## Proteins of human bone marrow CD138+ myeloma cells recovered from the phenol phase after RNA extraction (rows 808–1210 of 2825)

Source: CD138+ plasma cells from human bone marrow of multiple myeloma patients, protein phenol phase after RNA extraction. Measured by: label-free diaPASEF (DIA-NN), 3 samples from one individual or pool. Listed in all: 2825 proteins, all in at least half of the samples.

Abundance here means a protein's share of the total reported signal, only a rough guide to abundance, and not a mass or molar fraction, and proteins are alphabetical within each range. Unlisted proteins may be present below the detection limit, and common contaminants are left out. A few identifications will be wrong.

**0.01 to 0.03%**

| symbol | name |
| --- | --- |
| ABCE1 | ATP-binding cassette sub-family E member 1 |
| ABCF1 | ATP-binding cassette sub-family F member 1 |
| ABHD14B | Putative protein-lysine deacylase ABHD14B |
| ACADVL | Very long-chain specific acyl-CoA dehydrogenase, mitochondrial |
| ACIN1 | Apoptotic chromatin condensation inducer in the nucleus |
| ACLY | ATP-citrate synthase |
| ACTR1A | Alpha-centractin |
| ACY1 | Aminoacylase-1 |
| ADA | Adenosine deaminase |
| ADGRE5 | Adhesion G protein-coupled receptor E5 |
| AGA | N(4)-(beta-N-acetylglucosaminyl)-L-asparaginase |
| AHCYL1 | S-adenosylhomocysteine hydrolase-like protein 1 |
| AHSG | Alpha-2-HS-glycoprotein |
| AKR7A2 | Aflatoxin B1 aldehyde reductase member 2 |
| ALDH16A1 | Aldehyde dehydrogenase family 16 member A1 |
| ALDH1B1 | Aldehyde dehydrogenase X, mitochondrial |
| ALDH1L2 | Mitochondrial 10-formyltetrahydrofolate dehydrogenase |
| ALDH9A1 | 4-trimethylaminobutyraldehyde dehydrogenase |
| ALDOC | Fructose-bisphosphate aldolase C |
| ANP32E | Acidic leucine-rich nuclear phosphoprotein 32 family member E |
| ANXA1 | Annexin A1 |
| ANXA3 | Annexin A3 |
| AP3S1 | AP-3 complex subunit sigma-1 |
| API5 | Apoptosis inhibitor 5 |
| APOC3 | Apolipoprotein C-III |
| APOD | Apolipoprotein D |
| APOL2 | Apolipoprotein L2 |
| APOOL | MICOS complex subunit MIC27 |
| ARFGAP2 | ADP-ribosylation factor GTPase-activating protein 2 |
| ARFIP1 | Arfaptin-1 |
| ARGLU1 | Arginine and glutamate-rich protein 1 |
| ARHGEF2 | Rho guanine nucleotide exchange factor 2 |
| ARL3 | ADP-ribosylation factor-like protein 3 |
| ARPC4 | Actin-related protein 2/3 complex subunit 4 |
| ARPC5 | Actin-related protein 2/3 complex subunit 5 |
| ARPP19 | cAMP-regulated phosphoprotein 19 |
| ARSA | Arylsulfatase A |
| ATG3 | Ubiquitin-like-conjugating enzyme ATG3 |
| ATP2A2 | Sarcoplasmic/endoplasmic reticulum calcium ATPase 2 |
| ATP5F1C | ATP synthase F(1) complex subunit gamma, mitochondrial |
| ATP5MF | ATP synthase F(0) complex subunit f, mitochondrial |
| ATP6V1B2 | V-type proton ATPase subunit B, brain isoform |
| BAG2 | BAG family molecular chaperone regulator 2 |
| BCKDHA | 2-oxoisovalerate dehydrogenase subunit alpha, mitochondrial |
| BCL2 | Apoptosis regulator Bcl-2 |
| BCL2L11 | Bcl-2-like protein 11 |
| BET1L | BET1-like protein |
| BPI | Bactericidal permeability-increasing protein |
| BRK1 | Protein BRICK1 |
| BZW1 | eIF5-mimic protein 2 |
| C11orf54 | Ester hydrolase C11orf54 |
| C19orf25 | UPF0449 protein C19orf25 |
| CACYBP | Calcyclin-binding protein |
| CAND1 | Cullin-associated NEDD8-dissociated protein 1 |
| CAPG | Macrophage-capping protein |
| CAPN1 | Calpain-1 catalytic subunit |
| CAPNS1 | Calpain small subunit 1 |
| CAPZA2 | F-actin-capping protein subunit alpha-2 |
| CAVIN2 | Caveolae-associated protein 2 |
| CBFB | Core-binding factor subunit beta |
| CBR1 | Carbonyl reductase [NADPH] 1 |
| CBX5 | Chromobox protein homolog 5 |
| CCT2 | T-complex protein 1 subunit beta |
| CCT3 | T-complex protein 1 subunit gamma |
| CCT4 | T-complex protein 1 subunit delta |
| CCT6A | T-complex protein 1 subunit zeta |
| CD200 | OX-2 membrane glycoprotein |
| CD38 | ADP-ribosyl cyclase/cyclic ADP-ribose hydrolase 1 |
| CD48 | CD48 antigen |
| CD59 | CD59 glycoprotein |
| CDK5RAP3 | CDK5 regulatory subunit-associated protein 3 |
| CDKN2AIP | CDKN2A-interacting protein |
| CELF2 | CUGBP Elav-like family member 2 |
| CHCHD1 | Small ribosomal subunit protein mS37 |
| CHCHD2 | Coiled-coil-helix-coiled-coil-helix domain-containing protein 2 |
| CHKB | Choline/ethanolamine kinase |
| CHMP2A | Charged multivesicular body protein 2a |
| CIRBP | Cold-inducible RNA-binding protein |
| CISD1 | CDGSH iron-sulfur domain-containing protein 1 |
| CKMT1A | Creatine kinase U-type, mitochondrial |
| CLIC4 | Chloride intracellular channel protein 4 |
| CLIP1 | CAP-Gly domain-containing linker protein 1 |
| CLU | Clusterin |
| CMAS | N-acylneuraminate cytidylyltransferase |
| CNN2 | Calponin-2 |
| COA4 | Cytochrome c oxidase assembly factor 4 homolog, mitochondrial |
| COA6 | Cytochrome c oxidase assembly factor 6 homolog |
| COPA | Coatomer subunit alpha |
| COPB2 | Coatomer subunit beta' |
| COPE | Coatomer subunit epsilon |
| COPS3 | COP9 signalosome complex subunit 3 |
| COPZ1 | Coatomer subunit zeta-1 |
| CORO1B | Coronin-1B |
| CORO1C | Coronin-1C |
| COTL1 | Coactosin-like protein |
| CPNE1 | Copine-1 |
| CPNE3 | Copine-3 |
| CPSF7 | Cleavage and polyadenylation specificity factor subunit 7 |
| CRELD1 | Protein disulfide isomerase CRELD1 |
| CSDE1 | Cold shock domain-containing protein E1 |
| CSK | Tyrosine-protein kinase CSK |
| CSTF2 | Cleavage stimulation factor subunit 2 |
| CTSC | Dipeptidyl peptidase 1 |
| CTSH | Pro-cathepsin H |
| CYB5B | Cytochrome b5 type B |
| CZIB | CXXC motif containing zinc binding protein |
| DAD1 | Dolichyl-diphosphooligosaccharide--protein glycosyltransferase subunit DAD1 |
| DCPS | m7GpppX diphosphatase |
| DCTN2 | Dynactin subunit 2 |
| DDAH1 | N(G),N(G)-dimethylarginine dimethylaminohydrolase 1 |
| DDT | D-dopachrome decarboxylase |
| DDX3X | ATP-dependent RNA helicase DDX3X |
| DECR1 | 2,4-dienoyl-CoA reductase [(3E)-enoyl-CoA-producing], mitochondrial |
| DEF6 | Differentially expressed in FDCP 6 homolog |
| DHX15 | ATP-dependent RNA helicase DHX15 |
| DNAJA2 | DnaJ homolog subfamily A member 2 |
| DNAJB1 | DnaJ homolog subfamily B member 1 |
| DNAJC10 | DnaJ homolog subfamily C member 10 |
| DNASE2 | Deoxyribonuclease-2-alpha |
| DPY30 | Protein dpy-30 homolog |
| DUT | Deoxyuridine 5'-triphosphate nucleotidohydrolase, mitochondrial |
| DYNC1LI1 | Cytoplasmic dynein 1 light intermediate chain 1 |
| ECH1 | Delta(3,5)-Delta(2,4)-dienoyl-CoA isomerase, mitochondrial |
| ECI1 | Enoyl-CoA delta isomerase 1, mitochondrial |
| EDEM2 | ER degradation-enhancing alpha-mannosidase-like protein 2 |
| EFHD2 | EF-hand domain-containing protein D2 |
| EIF3F | Eukaryotic translation initiation factor 3 subunit F |
| EIF3G | Eukaryotic translation initiation factor 3 subunit G |
| EIF4B | Eukaryotic translation initiation factor 4B |
| EIF5 | Eukaryotic translation initiation factor 5 |
| EIF5B | Eukaryotic translation initiation factor 5B |
| ELANE | Neutrophil elastase |
| ELAVL1 | ELAV-like protein 1 |
| ELOB | Elongin-B |
| ELOC | Elongin-C |
| ENSA | Alpha-endosulfine |
| ERLEC1 | Endoplasmic reticulum lectin 1 |
| ETFA | Electron transfer flavoprotein subunit alpha, mitochondrial |
| ETHE1 | Persulfide dioxygenase ETHE1, mitochondrial |
| FAM162A | Protein FAM162A |
| FARSB | Phenylalanine--tRNA ligase beta subunit |
| FH | Fumarate hydratase, mitochondrial |
| FKBP15 | FK506-binding protein 15 |
| FUBP3 | Far upstream element-binding protein 3 |
| FXR1 | RNA-binding protein FXR1 |
| G3BP2 | Ras GTPase-activating protein-binding protein 2 |
| GAA | Lysosomal alpha-glucosidase |
| GADD45GIP1 | Large ribosomal subunit protein mL64 |
| GCN1 | Stalled ribosome sensor GCN1 |
| GDI1 | Rab GDP dissociation inhibitor alpha |
| GET3 | ATPase GET3 |
| GLB1 | Beta-galactosidase |
| GLCCI1 | Glucocorticoid-induced transcript 1 protein |
| GLIPR2 | Golgi-associated plant pathogenesis-related protein 1 |
| GLT8D1 | Glycosyltransferase 8 domain-containing protein 1 |
| GMPPB | Mannose-1-phosphate guanylyltransferase catalytic subunit beta |
| GNAI2 | Guanine nucleotide-binding protein G(i) subunit alpha-2 |
| GNB1 | Guanine nucleotide-binding protein G(I)/G(S)/G(T) subunit beta-1 |
| GOLGB1 | Golgin subfamily B member 1 |
| GOLM2 | Protein GOLM2 |
| GON7 | EKC/KEOPS complex subunit GON7 |
| GORASP2 | Golgi reassembly-stacking protein 2 |
| GRHPR | Glyoxylate reductase/hydroxypyruvate reductase |
| GSPT1 | Eukaryotic peptide chain release factor GTP-binding subunit ERF3A |
| GSTO1 | Glutathione S-transferase omega-1 |
| HADHA | Trifunctional enzyme subunit alpha, mitochondrial |
| HAGH | Hydroxyacylglutathione hydrolase, mitochondrial |
| HCFC1 | Host cell factor 1 |
| HDGFL2 | Hepatoma-derived growth factor-related protein 2 |
| HEBP1 | Heme-binding protein 1 |
| HIBADH | 3-hydroxyisobutyrate dehydrogenase, mitochondrial |
| HIBCH | 3-hydroxyisobutyryl-CoA hydrolase, mitochondrial |
| HID1 | Protein HID1 |
| HMGB3 | High mobility group protein B3 |
| HMGN1 | Non-histone chromosomal protein HMG-14 |
| HNRNPH2 | Heterogeneous nuclear ribonucleoprotein H2 |
| HS2ST1 | Heparan sulfate 2-O-sulfotransferase 1 |
| HSD17B10 | 3-hydroxyacyl-CoA dehydrogenase type-2 |
| HSD17B4 | Peroxisomal multifunctional enzyme type 2 |
| HSD17B8 | (3R)-3-hydroxyacyl-CoA dehydrogenase |
| HSPA13 | Heat shock 70 kDa protein 13 |
| HSPA1L | Heat shock 70 kDa protein 1-like |
| HSPA2 | Heat shock-related 70 kDa protein 2 |
| HSPA4 | Heat shock 70 kDa protein 4 |
| ICAM1 | Intercellular adhesion molecule 1 |
| IDH3A | Isocitrate dehydrogenase [NAD] subunit alpha, mitochondrial |
| IGLC2 | Immunoglobulin lambda constant 2 |
| ILK | Scaffold protein ILK |
| IMMT | MICOS complex subunit MIC60 |
| ISCU | Iron-sulfur cluster assembly enzyme ISCU |
| ISG20 | Interferon-stimulated gene 20 kDa protein |
| KPNA4 | Importin subunit alpha-3 |
| KTN1 | Kinectin |
| LAMTOR1 | Ragulator complex protein LAMTOR1 |
| LAMTOR4 | Ragulator complex protein LAMTOR4 |
| LARP1 | La-related protein 1 |
| LEMD2 | LEM domain-containing protein 2 |
| LETM1 | Mitochondrial proton/calcium exchanger protein |
| LRRC47 | Leucine-rich repeat-containing protein 47 |
| LSAMP | Limbic system-associated membrane protein |
| LSM14A | Protein LSM14 homolog A |
| LSM6 | U6 snRNA-associated Sm-like protein LSm6 |
| LSM7 | U6 snRNA-associated Sm-like protein LSm7 |
| LSP1 | Lymphocyte-specific protein 1 |
| LTBP1 | Latent-transforming growth factor beta-binding protein 1 |
| MARS1 | Methionine--tRNA ligase, cytoplasmic |
| MAT2B | Methionine adenosyltransferase 2 subunit beta |
| MBD2 | Methyl-CpG-binding domain protein 2 |
| ME2 | NAD-dependent malic enzyme, mitochondrial |
| METAP2 | Methionine aminopeptidase 2 |
| MMAB | Corrinoid adenosyltransferase MMAB |
| MMRN1 | Multimerin-1 |
| MRPL11 | Large ribosomal subunit protein uL11m |
| MRPL19 | Large ribosomal subunit protein bL19m |
| MRPL23 | Large ribosomal subunit protein uL23m |
| MRPL53 | Large ribosomal subunit protein mL53 |
| MRPS11 | Small ribosomal subunit protein uS11m |
| MRPS23 | Small ribosomal subunit protein mS23 |
| MRPS33 | Small ribosomal subunit protein mS33 |
| MRPS6 | Small ribosomal subunit protein bS6m |
| MT-ATP8 | ATP synthase F(0) complex subunit 8 |
| MTPN | Myotrophin |
| MVP | Major vault protein |
| MYCBP | c-Myc-binding protein |
| MYCBP2 | E3 ubiquitin-protein ligase MYCBP2 |
| NACA | Nascent polypeptide-associated complex subunit alpha, muscle-specific form |
| NAP1L4 | Nucleosome assembly protein 1-like 4 |
| NAPA | Alpha-soluble NSF attachment protein |
| NAPG | Gamma-soluble NSF attachment protein |
| NASP | Nuclear autoantigenic sperm protein |
| NDRG1 | Protein NDRG1 |
| NDUFA10 | NADH dehydrogenase [ubiquinone] 1 alpha subcomplex subunit 10, mitochondrial |
| NDUFA12 | NADH dehydrogenase [ubiquinone] 1 alpha subcomplex subunit 12 |
| NDUFB7 | NADH dehydrogenase [ubiquinone] 1 beta subcomplex subunit 7 |
| NDUFB8 | NADH dehydrogenase [ubiquinone] 1 beta subcomplex subunit 8, mitochondrial |
| NDUFB9 | NADH dehydrogenase [ubiquinone] 1 beta subcomplex subunit 9 |
| NDUFS1 | NADH-ubiquinone oxidoreductase 75 kDa subunit, mitochondrial |
| NDUFV1 | NADH dehydrogenase [ubiquinone] flavoprotein 1, mitochondrial |
| NFXL1 | NF-X1-type zinc finger protein NFXL1 |
| NHP2 | H/ACA ribonucleoprotein complex subunit 2 |
| NIT2 | Omega-amidase NIT2 |
| NPC2 | NPC intracellular cholesterol transporter 2 |
| NPLOC4 | Nuclear protein localization protein 4 homolog |
| NRAS | GTPase NRas |
| NSF | Vesicle-fusing ATPase |
| NUDC | Nuclear migration protein nudC |
| NUDCD2 | NudC domain-containing protein 2 |
| NUMA1 | Nuclear mitotic apparatus protein 1 |
| NUMB | Protein numb homolog |
| NUP62 | Nuclear pore glycoprotein p62 |
| NUP98 | Nuclear pore complex protein Nup98-Nup96 |
| OCIAD1 | OCIA domain-containing protein 1 |
| PABPC1 | Polyadenylate-binding protein 1 |
| PACSIN2 | Protein kinase C and casein kinase substrate in neurons protein 2 |
| PAFAH1B3 | Platelet-activating factor acetylhydrolase IB subunit alpha1 |
| PAK2 | Serine/threonine-protein kinase PAK 2 |
| PCNP | PEST proteolytic signal-containing nuclear protein |
| PDCD5 | Programmed cell death protein 5 |
| PDIA5 | Protein disulfide-isomerase A5 |
| PDLIM1 | PDZ and LIM domain protein 1 |
| PDP1 | [Pyruvate dehydrogenase [acetyl-transferring]]-phosphatase 1, mitochondrial |
| PDXK | Pyridoxal kinase |
| PF4V1 | Platelet factor 4 variant |
| PFDN2 | Prefoldin subunit 2 |
| PGLYRP1 | Peptidoglycan recognition protein 1 |
| PHB2 | Prohibitin-2 |
| PICALM | Phosphatidylinositol-binding clathrin assembly protein |
| PIN4 | Peptidyl-prolyl cis-trans isomerase NIMA-interacting 4 |
| PLPBP | Pyridoxal phosphate homeostasis protein |
| PNKP | Bifunctional polynucleotide phosphatase/kinase |
| PNN | Pinin |
| PNPO | Pyridoxine-5'-phosphate oxidase |
| PPIH | Peptidyl-prolyl cis-trans isomerase H |
| PPP1R7 | Protein phosphatase 1 regulatory subunit 7 |
| PRG3 | Proteoglycan 3 |
| PRKAR1A | cAMP-dependent protein kinase type I-alpha regulatory subunit |
| PRKRA | Interferon-inducible double-stranded RNA-dependent protein kinase activator A |
| PRPF31 | U4/U6 small nuclear ribonucleoprotein Prp31 |
| PSAT1 | Phosphoserine aminotransferase |
| PSMA2 | Proteasome subunit alpha type-2 |
| PSMA3 | Proteasome subunit alpha type-3 |
| PSMA6 | Proteasome subunit alpha type-6 |
| PSMB10 | Proteasome subunit beta type-10 |
| PSMC1 | 26S proteasome regulatory subunit 4 |
| PSMC2 | 26S proteasome regulatory subunit 7 |
| PSMC4 | 26S proteasome regulatory subunit 6B |
| PSMC6 | 26S proteasome regulatory subunit 10B |
| PSMD10 | 26S proteasome non-ATPase regulatory subunit 10 |
| PSMD11 | 26S proteasome non-ATPase regulatory subunit 11 |
| PSMD2 | 26S proteasome non-ATPase regulatory subunit 2 |
| PSMD7 | 26S proteasome non-ATPase regulatory subunit 7 |
| PSPC1 | Paraspeckle component 1 |
| PTK2B | Protein-tyrosine kinase 2-beta |
| PTPN1 | Tyrosine-protein phosphatase non-receptor type 1 |
| PYCR1 | Pyrroline-5-carboxylate reductase 1, mitochondrial |
| RAB1B | Ras-related protein Rab-1B |
| RAB5A | Ras-related protein Rab-5A |
| RAB5B | Ras-related protein Rab-5B |
| RAB8A | Ras-related protein Rab-8A |
| RABAC1 | Prenylated Rab acceptor protein 1 |
| RACK1 | Small ribosomal subunit protein RACK1 |
| RARS1 | Arginine--tRNA ligase, cytoplasmic |
| RBBP4 | Histone-binding protein RBBP4 |
| RBM25 | RNA-binding protein 25 |
| RCC1 | Regulator of chromosome condensation |
| RCC2 | Protein RCC2 |
| RETN | Resistin |
| REXO2 | Oligoribonuclease, mitochondrial |
| RHOG | Rho-related GTP-binding protein RhoG |
| RNASE2 | Non-secretory ribonuclease |
| RNF126 | E3 ubiquitin-protein ligase RNF126 |
| RPL13A | Large ribosomal subunit protein uL13 |
| RPL22L1 | Ribosomal protein eL22-like |
| RTRAF | RNA transcription, translation and transport factor protein |
| RUVBL1 | RuvB-like 1 |
| SAP18 | Histone deacetylase complex subunit SAP18 |
| SART3 | Spliceosome associated factor 3, U4/U6 recycling protein |
| SCFD1 | Sec1 family domain-containing protein 1 |
| SCPEP1 | Retinoid-inducible serine carboxypeptidase |
| SDHA | Succinate dehydrogenase [ubiquinone] flavoprotein subunit, mitochondrial |
| SEC11A | Signal peptidase complex catalytic subunit SEC11A |
| SEC13 | Protein SEC13 homolog |
| SEC22B | Vesicle-trafficking protein SEC22b |
| SEC23A | Protein transport protein Sec23A |
| SELENOH | Selenoprotein H |
| SELENOS | Selenoprotein S |
| SELPLG | P-selectin glycoprotein ligand 1 |
| SEPTIN6 | Septin-6 |
| SEPTIN7 | Septin-7 |
| SEPTIN9 | Septin-9 |
| SERPINB6 | Serpin B6 |
| SETD7 | Histone-lysine N-methyltransferase SETD7 |
| SF1 | Splicing factor 1 |
| SF3A3 | Splicing factor 3A subunit 3 |
| SF3B1 | Splicing factor 3B subunit 1 |
| SF3B2 | Splicing factor 3B subunit 2 |
| SFN | 14-3-3 protein sigma |
| SGSH | N-sulphoglucosamine sulphohydrolase |
| SLC7A5 | Large neutral amino acids transporter small subunit 1 |
| SLTM | SAFB-like transcription modulator |
| SMAD2 | Mothers against decapentaplegic homolog 2 |
| SMAP2 | Stromal membrane-associated protein 2 |
| SNAP29 | Synaptosomal-associated protein 29 |
| SNRNP200 | U5 small nuclear ribonucleoprotein 200 kDa helicase |
| SNRNP40 | U5 small nuclear ribonucleoprotein 40 kDa protein |
| SNRPB | Small nuclear ribonucleoprotein-associated proteins B and B' |
| SNW1 | SNW domain-containing protein 1 |
| SNX5 | Sorting nexin-5 |
| SPTBN2 | Spectrin beta chain, non-erythrocytic 2 |
| SPTLC1 | Serine palmitoyltransferase 1 |
| SQOR | Sulfide:quinone oxidoreductase, mitochondrial |
| SRSF4 | Serine/arginine-rich splicing factor 4 |
| SRSF9 | Serine/arginine-rich splicing factor 9 |
| SSR3 | Translocon-associated protein subunit gamma |
| STIM1 | Stromal interaction molecule 1 |
| STING1 | Stimulator of interferon genes protein |
| STMN1 | Stathmin |
| STX7 | Syntaxin-7 |
| SUCLG2 | Succinate--CoA ligase [GDP-forming] subunit beta, mitochondrial |
| SUN2 | SUN domain-containing protein 2 |
| SUPV3L1 | ATP-dependent RNA helicase SUPV3L1, mitochondrial |
| SYNE3 | Nesprin-3 |
| SYTL1 | Synaptotagmin-like protein 1 |
| SYVN1 | E3 ubiquitin-protein ligase synoviolin |
| TARS1 | Threonine--tRNA ligase 1, cytoplasmic |
| TCOF1 | Treacle protein |
| TEX264 | Testis-expressed protein 264 |
| TFAM | Transcription factor A, mitochondrial |
| TFG | Protein TFG |
| TFRC | Transferrin receptor protein 1 |
| THRAP3 | Thyroid hormone receptor-associated protein 3 |
| THUMPD1 | THUMP domain-containing protein 1 |
| TIMM8A | Mitochondrial import inner membrane translocase subunit Tim8 A |
| TJP1 | Tight junction protein 1 |
| TMED4 | Transmembrane emp24 domain-containing protein 4 |
| TMED5 | Transmembrane emp24 domain-containing protein 5 |
| TMOD3 | Tropomodulin-3 |
| TMT1A | Thiol S-methyltransferase TMT1A |
| TMX2 | Thioredoxin-related transmembrane protein 2 |
| TNS3 | Tensin-3 |
| TOP1 | DNA topoisomerase 1 |
| TPP2 | Tripeptidyl-peptidase 2 |
| TPR | Nucleoprotein TPR |
| TRA2B | Transformer-2 protein homolog beta |
| TRAF3IP3 | TRAF3-interacting JNK-activating modulator |
| TRMT112 | Multifunctional methyltransferase subunit TRM112-like protein |
| TTR | Transthyretin |
| UBA1 | Ubiquitin-like modifier-activating enzyme 1 |
| UBA5 | Ubiquitin-like modifier-activating enzyme 5 |
| UBA52 | Ubiquitin-ribosomal protein eL40 fusion protein |
| UBAP2L | Ubiquitin-associated protein 2-like |
| UBE2I | SUMO-conjugating enzyme UBC9 |
| UBE2M | NEDD8-conjugating enzyme Ubc12 |
| UBXN1 | UBX domain-containing protein 1 |
| VAMP2 | Vesicle-associated membrane protein 2 |
| VBP1 | Prefoldin subunit 3 |
| WAS | Actin nucleation-promoting factor WAS |
| WDR1 | WD repeat-containing protein 1 |
| WFS1 | Wolframin |
| YBX1 | Y-box-binding protein 1 |
| YY1 | Transcriptional repressor protein YY1 |
| ZC3H15 | Zinc finger CCCH domain-containing protein 15 |
| ZC3HAV1 | Zinc finger CCCH-type antiviral protein 1 |